**Organic acids and phthalate metabolites in urine of children with asthma in rural Washington (reversed-phase negative mode)**

Urine from Latino children aged 6–12 with poorly controlled asthma, living near agricultural operations in Yakima Valley, Washington, was collected before and after a randomized home HEPA air-cleaner intervention, and the collections are pooled here. The study aims to relate exposure to phthalates, plasticizers excreted in urine as monoester metabolites, to asthma morbidity and oxidative stress. Negative-mode untargeted LC-MS captures acidic compounds such as organic acids, conjugates and phthalate monoesters.

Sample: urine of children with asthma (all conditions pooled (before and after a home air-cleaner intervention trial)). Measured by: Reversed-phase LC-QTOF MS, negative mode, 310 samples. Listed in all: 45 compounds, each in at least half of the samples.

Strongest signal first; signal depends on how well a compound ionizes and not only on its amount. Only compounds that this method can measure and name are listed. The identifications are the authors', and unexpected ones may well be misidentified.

| Rank | Compound |
| --- | --- |
| 1 | Hippuric acid |
| 2 | Indoxyl sulfate |
| 3 | 2-Oxoglutaric acid |
| 4 | Azelaic acid |
| 5 | Hydroxyphenyllactic acid or Phenylacetic acid |
| 6 | 2-Methylmaleic acid or Itaconic acid |
| 7 | Suberic acid |
| 8 | Pimelic acid |
| 9 | 2-Hydroxybutyric acid |
| 10 | 3-Methyl-2-oxovaleric acid |
| 11 | 2-Oxoadipic acid |
| 12 | Kynurenic acid |
| 13 | Vanillylmandelic acid |
| 14 | 3-Methylglutaric acid or Adipic acid |
| 15 | Glycocholic acid |
| 16 | 4-Hydroxybenzoic acid |
| 17 | Guaiacol |
| 18 | 4-Hydroxyphenylacetic acid or 2-Hydroxyphenylacetic acid |
| 19 | 3-(2-Hydroxyphenyl)propanoic acid |
| 20 | Ethylmalonic acid |
| 21 | Sorbic acid |
| 22 | Maleic acid |
| 23 | 5-Hydroxyindoleacetic acid |
| 24 | Homovanillic acid |
| 25 | Homogentisic acid |
| 26 | 2-Methylglutaric acid |
| 27 | Anthranilic acid or 4-Aminobenzoic acid |
| 28 | 3-Hydroxybenzoic acid |
| 29 | 4-Quinolinecarboxylic acid |
| 30 | Indole-3-acetic acid |
| 31 | Xanthurenic acid |
| 32 | 3-Methyl-2-oxindole |
| 33 | N-Acetylphenylalanine or Indole-3-ethanol |
| 34 | Riboflavin |
| 35 | Dehydroepiandrosterone sulfate |
| 36 | Mono(2-hydroxy-isobutyl) phthalate |
| 37 | 2-Hydroxy-4-(methylthio)butanoic acid |
| 38 | Pregnenolone sulfate |
| 39 | Mono-(2-ethyl-5-carboxypentyl) phthalate |
| 40 | Monoethyl phthalate |
| 41 | Mono(2,7-dimethyl-7-carboxyheptyl) phthalate |
| 42 | 3-Hydroxyanthranilic acid |
| 43 | Ferulic acid |
| 44 | 4-Coumaric acid |
| 45 | 7-OH-(Mono-methyl-octyl) phthalate |

Hippuric acid and indoxyl sulfate, both produced by liver conjugation of gut-microbial metabolites of dietary aromatics and tryptophan, dominate the signal. Medium-chain dicarboxylic acids (azelaic, suberic, pimelic) and catecholamine and serotonin end products (vanillylmandelic, homovanillic and 5-hydroxyindoleacetic acid) also appear. Several phthalate monoester metabolites are detected, including monoethyl phthalate and oxidized metabolites of higher-molecular-weight phthalates, reflecting environmental exposure.